**Cdc37, Hsp90 co-chaperone Cdc37 in Rattus norvegicus**

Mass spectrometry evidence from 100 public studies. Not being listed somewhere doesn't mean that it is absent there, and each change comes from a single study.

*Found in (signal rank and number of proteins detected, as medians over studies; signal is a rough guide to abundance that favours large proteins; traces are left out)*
  spermatids  #280 of 4200 (1 study)
  INS-1 cells  #320 of 5000 (1 study)
  Sertoli cells  #300 of 4400 (1 study)
  spermatocytes  #350 of 4300 (1 study)
  heart primordium  #470 of 7200 (1 study)
  primitive heart tube  #580 of 7100 (1 study)
  nucleus accumbens  #600 of 5900 (2 studies, 340 to 860)
  INS-1E cells  #630 of 6300 (2 studies, 600 to 660)
  spleen  #420 of 2600 (1 study)
  neurointermediate lobe of pituitary  #700 of 7400 (2 studies, 680 to 720)
  INS-1 832/13 cells  #470 of 3200 (1 study)
  medial prefrontal cortex  #600 of 4500 (1 study)
  cultured neuronal cells  #730 of 6300 (1 study)
  PC12 cells  #600 of 3600 (3 studies, 390 to 600)
  visual cortex  #450 of 1900 (1 study)
  heart ventricle  #480 of 2100 (1 study)
  cerebellum molecular layer  #770 of 5100 (1 study)
  spinal cord  #830 of 5500 (4 studies, 450 to 2000)
  cerebellar white matter  #830 of 4900 (1 study)
  cardiomyocytes  #720 of 3500 (4 studies, 540 to 780)
  hippocampus  #810 of 4200 (10 studies, middle half 600 to 860)
  astrocytes  #760 of 3700 (1 study)
  heart  #890 of 4000 (11 studies, middle half 730 to 1200)
  trigeminal ganglion  #980 of 4800 (1 study)
  R28 cells  #950 of 4200 (1 study)
  left ventricle  #1100 of 5400 (1 study)
  right atrium  #1100 of 5700 (1 study)
  cardiac fibroblasts  #800 of 2800 (1 study)
  brain  #880 of 3200 (9 studies, middle half 840 to 1300)
  right ventricle  #1100 of 5300 (1 study)
  NR8383 cells  #1200 of 6000 (1 study)
  lateral septum  #960 of 3800 (1 study)
  medial amygdala  #1100 of 4500 (1 study)
  liver microtissues  #480 of 880 (1 study)
  frontal cortex  #1200 of 5800 (2 studies, 920 to 1500)
  lung  #1200 of 5100 (3 studies, 790 to 1900)
  neocortex  #950 of 3300 (1 study)
  muscle  #640 of 1400 (1 study)
  C6 cells  #550 of 1100 (2 studies, 520 to 580)
  heart left ventricle  #1000 of 3300 (4 studies, 740 to 1100)
  thymus  #1100 of 3800 (1 study)
  left atrium  #1400 of 5600 (1 study)
  skeletal muscle  #930 of 2600 (2 studies, 650 to 1200)
  RCS cells  #1100 of 3400 (1 study)
  testis  #1000 of 3000 (4 studies, 820 to 1700)
  bone marrow mesenchymal stromal cells  #1600 of 7300 (1 study)
  submandibular gland  #1300 of 4700 (1 study)
  cortical neurons  #1100 of 3300 (2 studies, 930 to 1300)
  liver  #1100 of 3300 (12 studies, middle half 900 to 1300)
  oligodendrocyte precursor cells  #1200 of 3400 (1 study)
  kidney  #1300 of 4000 (6 studies, 850 to 2000)
  cardiomyocyte-neuron co-culture  #1100 of 2500 (1 study)
  glomerulus  #1700 of 6200 (1 study)
  colon  #980 of 1800 (1 study)
  NR8383 macrophages  #840 of 1300 (1 study)
  atrial cardiomyocytes  #1600 of 4400 (1 study)
  kidney tubules  #1900 of 5900 (1 study)
  ovary  #1300 of 2400 (1 study)
  spinal dorsal horn  #1100 of 1700 (1 study)
  urine  #1200 of 1900 (1 study)
  primary hepatocytes  #1500 of 2200 (1 study)
  cerebral cortex  #2200 of 3900 (1 study)

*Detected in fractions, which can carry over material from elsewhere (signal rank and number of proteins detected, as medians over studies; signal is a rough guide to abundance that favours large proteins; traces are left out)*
  INS-1E cells, cytoplasm  #360 of 6800 (1 study)
  hippocampus, synaptoneurosomes  #500 of 3800 (1 study)
  PC12 cells, culture medium  #360 of 1600 (2 studies, 300 to 420)
  cultured neuronal cells, culture medium  #610 of 2900 (1 study)
  cultured neurons, membranes  #700 of 2300 (1 study)
  L6 myoblasts, membranes  #1500 of 6200 (1 study)
  frontal cortex, synaptosomes  #1800 of 6700 (1 study)

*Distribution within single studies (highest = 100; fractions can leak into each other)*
  fractions of INS-1E cells: cytoplasm 100, whole 37, nucleus 4, membranes 3

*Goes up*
  angiotumoroids of primary rat breast tumor cells co-cultured with adipose-derived microvascular fragments in low-attachment culture vs spheroids of rat adipose-derived microvascular fragments grown in low-attachment culture; angiotumoroid (tumor cells plus microvascular fragments) vs microvascular fragment spheroid: 1.5-fold (n=4)

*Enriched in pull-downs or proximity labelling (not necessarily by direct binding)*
  anti-AKAP2 immunoprecipitations from primary rat cardiac fibroblasts; AKAP2 immunoprecipitation vs control IgG: quantified only in AKAP2 IP (n=3)

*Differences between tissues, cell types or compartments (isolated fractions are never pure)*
  Rattus norvegicus; brain vs liver: 1.6-fold higher (n=3)
  femoral bone tissue of rats; defect callus with scaffold vs contralateral bone, diabetic rats, 21 days: 1.4-fold lower (n=4)
  Rattus norvegicus INS-1E cells; cytoplasm vs total lysate: 2-fold higher (n=3)
  Rattus norvegicus INS-1E cells; membrane fraction vs total lysate: 13-fold lower (n=3)
  Rattus norvegicus INS-1E cells; nucleus vs total lysate: 9.9-fold lower (n=3)
  heart tissue of rats; left atrium vs left ventricle: 1.6-fold lower (n=3)